# Homo sapiens ORAI2 Protein orai-2

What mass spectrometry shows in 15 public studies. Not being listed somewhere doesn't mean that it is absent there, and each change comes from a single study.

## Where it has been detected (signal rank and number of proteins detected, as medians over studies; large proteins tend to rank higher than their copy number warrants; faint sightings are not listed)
IMR-90 cells: no. 4700 of 7500 (1 study)

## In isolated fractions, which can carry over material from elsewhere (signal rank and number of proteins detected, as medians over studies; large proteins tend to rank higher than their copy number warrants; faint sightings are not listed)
NB-EBC1 cells, plasma membrane: no. 1000 of 5000 (1 study)
neuroblastoma xenograft, plasma membrane: no. 1100 of 4400 (1 study)
A549 cells, late endosomes (Homo sapiens with Influenza A virus): no. 2000 of 7200 (1 study)
A549 cells, early endosomes (Homo sapiens with Influenza A virus): no. 2100 of 7400 (1 study)

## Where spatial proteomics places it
plasma membrane: HCC827 cells, NCI-H322 cells, iNeurons

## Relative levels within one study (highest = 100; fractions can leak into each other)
MDA-MB-157 cells 100, MCF7 cells 63, T47D cells 44, HCC38 cells 42, down to BT-20 cells 14
TALL-104 cells 100, P12-ICHIKAWA cells 91, TANOUE cells 89, KOPN-8 cells 84, down to HPB-ALL cells 27

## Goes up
cultured human cells (FamB set) | Torin plus ATR inhibitor vs Torin alone | 2.5x (n=4)
human Huh7 hepatoma cells | 10 mM FAC vs untreated | 1.6x (n=4)
human Huh7 hepatoma cells | 10 mM FAC with copper vs untreated | 1.8x (n=4)
total lysate of human IMR90 lung fibroblasts | replicative senescent vs proliferative | 1.7x (n=4)
lysosomes isolated by Lyso-IP from human K562 CRISPRi cells (total lysosomal extract) | MYLIP knockdown vs non-targeting control | 1.5x (n=3)
lysosomes isolated by Lyso-IP from human K562 CRISPRi cells (total lysosomal extract) | ATP6V1E1 knockdown vs non-targeting control | 2.1x (n=3)
human SH-SY5Y neuroblastoma cells | differentiation for 10 days vs undifferentiated, wild type | 1.8x (n=3)

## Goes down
human induced pluripotent stem cells 201B7 vs human dermal fibroblasts HDF1388 in culture | iPSC 201B7 vs parental dermal fibroblasts | quantified only in Fibroblasts (n=3)
extracellular vesicles secreted by human MOLM-14 acute myeloid leukemia cells | 100 nM crenolanib vs DMSO control | 2.2x (n=3)
extracellular vesicles secreted by human MOLM-14 acute myeloid leukemia cells | 10 nM crenolanib plus 50 nM HPI-1 vs DMSO control | 1.8x (n=3)
tissue-engineered human veins | reconditioning with whole blood vs decellularized | 1.6x (n=15)

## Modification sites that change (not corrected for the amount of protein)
S33 phosphorylation (Q96SN7): human HaCaT cells | 10% serum (10 min) vs untreated | 2.6x lower (n=4)
S33 phosphorylation (Q96SN7): human ML-1 cells | 10% serum (10 min) vs untreated | 1.5x lower (n=4)